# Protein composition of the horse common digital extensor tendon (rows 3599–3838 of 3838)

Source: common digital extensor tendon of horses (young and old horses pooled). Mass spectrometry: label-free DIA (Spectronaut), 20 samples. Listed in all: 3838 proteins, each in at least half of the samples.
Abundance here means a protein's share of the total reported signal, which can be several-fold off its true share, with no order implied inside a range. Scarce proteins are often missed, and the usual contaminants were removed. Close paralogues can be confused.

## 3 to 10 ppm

| gene | protein id | protein |
| --- | --- | --- |
| A0A3Q2HXE2 | A0A3Q2HXE2 | Ig-like domain-containing protein |
| ABCB7 | F7D6Y8 | Iron-sulfur clusters transporter ABCB7, mitochondrial |
| ACOX1 | F6TRZ0 | Acyl-coenzyme A oxidase |
| ACP6 | A0A9L0SFE2 | acid phosphatase |
| AHR | F6ZNC3 | Aryl hydrocarbon receptor |
| ALDH3A1 | A0A9L0RRF2 | Aldehyde dehydrogenase |
| ATG12 | F6SRW5 | Ubiquitin-like protein ATG12 |
| ATG4B | F7A7R1 | Cysteine protease |
| BAIAP2 | A0A3Q2IGU2 | Brain-specific angiogenesis inhibitor 1-associated protein 2 |
| BIN2 | F6XI92 | Bridging integrator 2 |
| C11H17orf47 | F6UN58 | Septin-4 |
| CAD | A0A3Q2HXE5 | CAD protein |
| CADM3 | F6Z6K1 | Cell adhesion molecule 3 |
| CARNS1 | F6T6M5 | Carnosine synthase 1 |
| CCR1 | F6U0D1 | C-C motif chemokine receptor 1 |
| CHAMP1 | F6YFD8 | Chromosome alignment maintaining phosphoprotein 1 |
| CHTOP | A0A9L0RBW0 | Chromatin target of PRMT1 |
| CMKLR1 | A0A9L0TNB6 | Chemerin-like receptor 1 |
| CNOT1 | F7D065 | CCR4-NOT transcription complex subunit 1 |
| CRYBG1 | A0A9L0RYS6 | Crystallin beta-gamma domain containing 1 |
| CSGALNACT2 | A0A9L0RNZ7 | Hexosyltransferase |
| CSNK1A1 | A0A3Q2LBA4 | non-specific serine/threonine protein kinase |
| CSTF1 | F6S5J7 | Cleavage stimulation factor 50 kDa subunit |
| CSTF3 | A0A9L0RQZ4 | Cleavage stimulation factor subunit 3 |
| DCAF1 | F7CYW9 | DDB1 and CUL4 associated factor 1 |
| DDRGK1 | F7C940 | DDRGK domain-containing protein 1 |
| DHRS4 | A0A5F5PL32 | Dehydrogenase/reductase SDR family member 4 |
| DNAJC17 | A0A9L0T6E7 | DnaJ heat shock protein family (Hsp40) member C17 |
| DOCK6 | F6VQC0 | Dedicator of cytokinesis 6 |
| DOK1 | F6U2E6 | Docking protein 1 |
| DST | A0A3Q2HLS8 | Dystonin |
| ECSCR | A0A9L0REA6 | Endothelial cell-specific chemotaxis regulator |
| ELMO2 | F6Q347 | Engulfment and cell motility 2 |
| ELP1 | A0A9L0RD68 | Elongator complex protein 1 |
| EMG1 | A0A9L0SB07 | EMG1 N1-specific pseudouridine methyltransferase |
| ENPEP | F6XRR6 | Aminopeptidase |
| EPHA2 | A0A9L0T4B9 | receptor protein-tyrosine kinase |
| EXOSC10 | A0A9L0SX35 | Exosome component 10 |
| EXOSC6 | A0A3Q2L3S5 | Exosome component 6 |
| FAM50A | A0A3Q2HLB3 | Family with sequence similarity 50 member A |
| FAS | A0A9L0TB11 | Tumor necrosis factor receptor superfamily member 6 |
| FBXO6 | A0A9L0RMI6 | F-box protein 6 |
| FILIP1L | A0A3Q2H7X6 | Filamin A interacting protein 1 like |
| FNTB | A0A9L0SUU3 | Protein farnesyltransferase subunit beta |
| GAB1 | A0A9L0RAZ4 | GRB2 associated binding protein 1 |
| GAS1 | A0A9L0R3U8 | Growth arrest specific 1 |
| GCHFR | A0A9L0R6C2 | GTP cyclohydrolase 1 feedback regulatory protein |
| GEMIN5 | F6WDM0 | Gem nuclear organelle associated protein 5 |
| GGPS1 | F6SQ75 | Geranylgeranyl diphosphate synthase 1 |
| GLT8D1 | A0A9L0TK73 | Glycosyltransferase 8 domain-containing protein 1 |
| GOLGA5 | A0A3Q2KJX3 | Golgin subfamily A member 5 |
| GOSR1 | F6YYT5 | Golgi SNAP receptor complex member 1 |
| HMG20A | A0A5F5PFM9 | High mobility group protein 20A |
| HSPA14 | F6WSP6 | Heat shock protein family A (Hsp70) member 14 |
| HYCC1 | A0A9L0RWP3 | Hyccin PI4KA lipid kinase complex subunit 1 |
| IGF1R | A0A9L0RY64 | Tyrosine-protein kinase receptor |
| INPP4A | A0A9L0TQL3 | phosphatidylinositol-3,4-bisphosphate 4-phosphatase |
| IRAG1 | A0A9L0RRM8 | Inositol 1,4,5-triphosphate receptor associated 1 |
| KIAA1671 | A0A9L0RSG3 | KIAA1671 |
| KIF2A | A0A9L0SBA2 | Kinesin-like protein |
| LIPA | A0A9L0TRN5 | sterol esterase |
| LOC100056309 | A0A3Q2HYB9 | Ig-like domain-containing protein |
| LOC100629895 | F6RVI6 | Secretoglobin family 2A member 2 |
| LPCAT3 | A0A9L0R8S0 | Lysophospholipid acyltransferase 5 |
| LSM8 | F6Z555 | U6 snRNA-associated Sm-like protein LSm8 |
| MAN2C1 | F6YTG8 | alpha-mannosidase |
| MAP2K4 | A0A5F5PRU9 | mitogen-activated protein kinase kinase |
| MET | Q2QLA9 | Hepatocyte growth factor receptor |
| MGLL | A0A9L0TN00 | Monoglyceride lipase |
| MMP19 | A0A9L0TG68 | Matrix metallopeptidase 19 |
| MPP7 | A0A3Q2KND1 | MAGUK p55 subfamily member 7 |
| MRPS27 | F6TCA0 | Mitochondrial ribosomal protein S27 |
| MST1 | A0A9L0S9Z6 | Macrophage stimulating 1 |
| MTA2 | F6PQI8 | Metastasis associated 1 family member 2 |
| NCBP1 | A0A3Q2GT55 | Nuclear cap binding protein subunit 1 |
| NCBP2 | F6WBD9 | Nuclear cap-binding protein subunit 2 |
| NUP160 | A0A3Q2I032 | Nucleoporin 160 |
| NUP214 | A0A3Q2HL89 | Nucleoporin 214 |
| NXF1 | F6S7D4 | Nuclear RNA export factor 1 |
| OSBPL2 | F6RHR3 | Oxysterol-binding protein |
| PAAF1 | A0A5F5PZT6 | Proteasomal ATPase associated factor 1 |
| PACS2 | A0A9L0SK06 | Phosphofurin acidic cluster sorting protein 2 |
| PDLIM2 | A0A9L0RGY6 | PDZ and LIM domain protein 2 |
| PGAP1 | F7BTQ7 | GPI inositol-deacylase |
| PHACTR4 | A0A3Q2HII2 | Phosphatase and actin regulator 4 |
| PI4KA | A0A3Q2H786 | 1-phosphatidylinositol 4-kinase |
| PLEK | A0A9L0RDB8 | Pleckstrin |
| PLPP1 | F6U627 | Phospholipid phosphatase 1 |
| PNKP | A0A5F5Q2T5 | Polynucleotide kinase 3'-phosphatase |
| POLR2A | A0A9L0R5H8 | DNA-directed RNA polymerase subunit |
| PPP6R3 | A0A3Q2HLD9 | Protein phosphatase 6 regulatory subunit 3 |
| PRCC | F6VYV8 | Proline rich mitotic checkpoint control factor |
| PRKRA | F6YKN4 | Protein activator of interferon induced protein kinase EIF2AK2 |
| QRICH1 | F7DLK0 | Glutamine rich 1 |
| RAB28 | A0A5F5PSK2 | Ras-related protein Rab-28 |
| RAB3GAP1 | F6QUK1 | Rab3 GTPase-activating protein catalytic subunit |
| RAP2A | A0A9L0SXX7 | Ras-related protein Rap-2 |
| RETREG2 | F6ZRW1 | Reticulophagy regulator family member 2 |
| RGS10 | A0A5F5PP32 | Regulator of G protein signaling 10 |
| RIC8A | A0A3Q2KSA3 | Synembryn |
| RIN1 | A0A5F5PRQ5 | Ras and Rab interactor 1 |
| RPRD1A | A0A9L0T9W9 | Regulation of nuclear pre-mRNA domain-containing protein |
| RPS6KA5 | F6XUU5 | Ribosomal protein S6 kinase |
| RXRA | A0A3Q2HGN9 | Retinoic acid receptor RXR |
| SAMD9 | F7D677 | Sterile alpha motif domain containing 9 |
| SARM1 | A0A3Q2IMC8 | NAD(+) hydrolase SARM1 |
| SF3B5 | F6QIH9 | Splicing factor 3B subunit 5 |
| SFRP1 | A0A3Q2LJ28 | Secreted frizzled-related protein 1 |
| SFXN2 | A0A9L0R0T8 | Sidoreflexin |
| SGCG | A0A9L0RHI5 | Gamma-sarcoglycan |
| SGPL1 | A0A9L0TC41 | sphinganine-1-phosphate aldolase |
| SIGLEC1 | F7CN95 | Sialic acid binding Ig like lectin 1 |
| SLC27A4 | A0A9L0RBB4 | long-chain-fatty-acid--CoA ligase |
| SLC30A1 | F7DUJ0 | Solute carrier family 30 member 1 |
| SMARCA2 | A0A3Q2L077 | QLQ domain-containing protein |
| SMPDL3A | A0A9L0S7H7 | Sphingomyelin phosphodiesterase acid like 3A |
| SNX21 | F6YDL0 | Sorting nexin family member 21 |
| SNX30 | F7AIV5 | Sorting nexin-30 |
| SSH3 | F6VQ75 | protein-serine/threonine phosphatase |
| STRIP1 | A0A9L0T060 | Striatin-interacting protein 1 |
| STUB1 | F7DNP2 | STIP1 homology and U-box containing protein 1 |
| STX8 | A0A9L0RRE5 | Syntaxin 8 |
| SUMF1 | A0A5F5PLM1 | Sulfatase modifying factor 1 |
| SYAP1 | A0A9L0R2X5 | Synapse associated protein 1 |
| SZRD1 | A0A9L0SC12 | SUZ domain-containing protein 1 |
| TAPBPL | A0A9L0T8B0 | TAP binding protein like |
| TATDN1 | A0A3Q2LKD0 | Deoxyribonuclease TATDN1 |
| TIGAR | A0A3Q2L014 | TP53 induced glycolysis regulatory phosphatase |
| TMBIM6 | F7BJX2 | Bax inhibitor 1 |
| TMEM165 | F7AUZ7 | Transmembrane protein 165 |
| TMTC3 | F6UVU8 | dolichyl-phosphate-mannose--protein mannosyltransferase |
| TP53RK | A0A3Q2H0S5 | non-specific serine/threonine protein kinase |
| TRIM2 | A0A3Q2LI79 | Tripartite motif-containing protein 2 |
| TRIM3 | A0A9L0TCR6 | RING-type E3 ubiquitin transferase |
| TRPC5 | F7BXH2 | Transient receptor potential cation channel subfamily C member 5 |
| TSSC4 | F7BWG5 | U5 small nuclear ribonucleoprotein TSSC4 |
| UBA7 | F7CFS8 | Ubiquitin like modifier activating enzyme 7 |
| UBAC1 | F7BE56 | Ubiquitin-associated domain-containing protein 1 |
| UBE2Q1 | A0A9L0TB67 | Ubiquitin conjugating enzyme E2 Q1 |
| UBR4 | A0A3Q2GTB7 | Ubiquitin protein ligase E3 component n-recognin 4 |
| UFSP2 | A0A9L0RY78 | Ufm1-specific protease 2 |
| UPF2 | F7AZI4 | UPF2 regulator of nonsense mediated mRNA decay |
| VAMP7 | A0A3Q2H4N3 | Vesicle associated membrane protein 7 |
| VPS45 | A0A5F5Q1Q5 | Vacuolar protein sorting 45 homolog |
| VPS51 | F6UEP8 | Vacuolar protein sorting-associated protein 51 homolog |
| WASHC3 | F6RA14 | WASH complex subunit 3 |
| WASHC5 | A0A5F5Q3F6 | WASH complex subunit 5 |
| ZC3H18 | F7BE01 | Zinc finger CCCH-type containing 18 |
| ZFYVE16 | F7AU64 | Zinc finger FYVE domain-containing protein |
| ZNF830 | F6Y5B4 | Zinc finger protein 830 |

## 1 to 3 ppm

| gene name | accession | description |
| --- | --- | --- |
| ADNP | A0A9L0RZ26 | Activity dependent neuroprotector homeobox |
| AFAP1 | A0A9L0T7F3 | Actin filament associated protein 1 |
| AGAP3 | F6UJP0 | ArfGAP with GTPase domain, ankyrin repeat and PH domain 3 |
| ALKBH5 | A0A9L0RJQ4 | RNA demethylase ALKBH5 |
| ANKH | A0A3Q2HLR9 | ANKH inorganic pyrophosphate transport regulator |
| AP1G2 | A0A9L0SIJ5 | AP-1 complex subunit gamma |
| ARHGAP18 | A0A3Q2HTR2 | Rho GTPase activating protein 18 |
| ARHGEF25 | A0A9L0RMU1 | Rho guanine nucleotide exchange factor 25 |
| ATL1 | A0A9L0S3V5 | Atlastin-1 |
| ATL2 | A0A3Q2HEM8 | Atlastin GTPase 2 |
| BORCS6 | A0A9L0TD05 | BLOC-1 related complex subunit 6 |
| BYSL | F6RNL5 | Bystin like |
| C11H17orf75 | F6TNM1 | Chromosome 11 C17orf75 homolog |
| CDC73 | A0A9L0S0S3 | Cell division cycle 73 |
| CDK5 | A0A9L0R7L6 | Cell division protein kinase 5 |
| CRELD2 | H9H012 | protein disulfide-isomerase |
| CRTC3 | F6QGW8 | CREB regulated transcription coactivator 3 |
| ECE1 | A0A9L0TPB8 | Endothelin-converting enzyme 1 |
| EFS | A0A3Q2HR35 | Embryonal Fyn-associated substrate |
| EIF2AK2 | A0A9L0TLG5 | Eukaryotic translation initiation factor 2 alpha kinase 2 |
| EXOSC7 | A0A5F5PHI1 | Ribosomal RNA-processing protein 42 |
| F13B | A0A9L0S2P1 | Coagulation factor XIII B chain |
| FAM177A1 | F6SS87 | Family with sequence similarity 177 member A1 |
| FUT11 | A0A9L0R5R8 | Alpha-(1,3)-fucosyltransferase |
| GALNT1 | F7BR14 | Polypeptide N-acetylgalactosaminyltransferase |
| GATAD2B | A0A9L0TKY4 | GATA zinc finger domain containing 2B |
| GIGYF2 | A0A9L0QXW6 | GRB10 interacting GYF protein 2 |
| GLMN | F7DQ27 | Glomulin, FKBP associated protein |
| GOLGA2 | F6VC79 | Golgin subfamily A conserved domain-containing protein |
| HDAC7 | A0A3Q2H0E8 | Histone deacetylase |
| HEXD | F7CT58 | beta-N-acetylhexosaminidase |
| HFE | A0A5F5PR29 | Homeostatic iron regulator |
| HHIPL1 | F6SQN2 | HHIP like 1 |
| HMGN3 | A0A3Q2LH97 | High mobility group nucleosome-binding domain-containing protein 3 |
| IKBKG | F6TK31 | NF-kappa-B essential modulator |
| LMF2 | F6TFW9 | Lipase maturation factor |
| LOC102148661 | A0A9L0T1L7 | Caspase recruitment domain family member 8 |
| LRCH1 | A0A5F5PK79 | Leucine rich repeats and calponin homology domain containing 1 |
| LRRC32 | A0A9L0SQ85 | Leucine rich repeat containing 32 |
| MAFF | A0A9L0TBA3 | MAF bZIP transcription factor F |
| MAX | A0A3Q2HFZ5 | Protein max |
| MRPL19 | F6ZUG4 | Large ribosomal subunit protein bL19m |
| MRPL37 | A0A3Q2H0L8 | Large ribosomal subunit protein mL37 |
| MRPS35 | F7DGB4 | Mitochondrial ribosomal protein S35 |
| MTM1 | F6V954 | Myotubularin |
| MTMR14 | F6UUW7 | Myotubularin related protein 14 |
| NDE1 | A0A9L0SSJ5 | NudE neurodevelopment protein 1 |
| NOVA2 | F6XZJ1 | NOVA alternative splicing regulator 2 |
| NUBP1 | F6T7P0 | Cytosolic Fe-S cluster assembly factor NUBP1 |
| NUBP2 | F6RMK9 | Cytosolic Fe-S cluster assembly factor NUBP2 |
| OXSM | F7C6A2 | 3-oxoacyl-[acyl-carrier-protein] synthase, mitochondrial |
| P3H3 | F6XFR0 | Prolyl 3-hydroxylase 3 |
| PI4K2A | A0A9L0TCR9 | Phosphatidylinositol 4-kinase type 2 |
| PIK3R1 | F7CEQ6 | Phosphatidylinositol 3-kinase regulatory subunit alpha |
| PLCXD3 | A0A9L0RC93 | Phosphatidylinositol specific phospholipase C X domain containing 3 |
| PTPMT1 | F6S2U8 | Protein tyrosine phosphatase mitochondrial 1 |
| PYROXD2 | A0A9L0S3T6 | Pyridine nucleotide-disulfide oxidoreductase domain-containing protein 2 |
| RABGEF1 | F6R2C8 | RAB guanine nucleotide exchange factor 1 |
| RELCH | A0A3Q2LRM4 | RAB11 binding and LisH domain, coiled-coil and HEAT repeat containing |
| RMC1 | A0A3Q2GWC2 | Regulator of MON1-CCZ1 |
| RPE | A0A3Q2H7L7 | ribulose-phosphate 3-epimerase |
| RPP30 | A0A9L0R0H6 | Ribonuclease P/MRP subunit p30 |
| RRP9 | A0A9L0RGG7 | Ribosomal RNA processing 9, U3 small nucleolar RNA binding protein |
| RTN1 | A0A9L0THI0 | Reticulon |
| SETD3 | F7D116 | protein-histidine N-methyltransferase |
| SIDT2 | F6Y6L2 | SID1 transmembrane family member 2 |
| SIRT3 | A0A5F5Q2E0 | Sirtuin 3 |
| SLC27A1 | F6XCL6 | long-chain-fatty-acid--CoA ligase |
| SP1 | A0A3Q2HUP7 | Sp1 transcription factor |
| SPECC1L | A0A5F5PGL6 | Cytospin-A |
| STAG2 | F6YEA9 | Cohesin subunit SA |
| STK10 | F6YHJ7 | non-specific serine/threonine protein kinase |
| STX2 | A0A3Q2LH48 | Syntaxin 2 |
| STXBP2 | F7AZ73 | Syntaxin-binding protein 2 |
| TAF10 | A0A9L0RXP2 | Transcription initiation factor TFIID subunit 10 |
| TBC1D10A | F7B6B3 | TBC1 domain family member 10A |
| TCOF1 | A0A9L0R8D7 | Treacle ribosome biosis factor 1 |
| TFEB | A0A3Q2I5C5 | Transcription factor EB |
| TP53BP2 | A0A9L0TU27 | Tumor protein p53 binding protein 2 |
| TPBG | A0A9L0RV36 | Trophoblast glycoprotein |
| TPST1 | A0A9L0T5U6 | Protein-tyrosine sulfotransferase |
| TRIO | A0A9L0R1B8 | non-specific serine/threonine protein kinase |
| TWSG1 | F6QJT2 | Twisted gastrulation BMP signaling modulator 1 |
| UNK | A0A3Q2HC77 | Unk zinc finger |
| VSIG4 | A0A9L0RNJ7 | V-set and immunoglobulin domain containing 4 |
| WDR11 | F7DLI3 | WD repeat domain 11 |
| WNT11 | A0A9L0SLT7 | Protein Wnt |
| ZC3H14 | A0A3Q2L557 | Zinc finger CCCH domain-containing protein 14 |

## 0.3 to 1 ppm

| symbol | accession | protein name |
| --- | --- | --- |
| FCHSD2 | A0A3Q2LRE8 | FCH and double SH3 domains 2 |
| SIK3 | F6PH45 | non-specific serine/threonine protein kinase |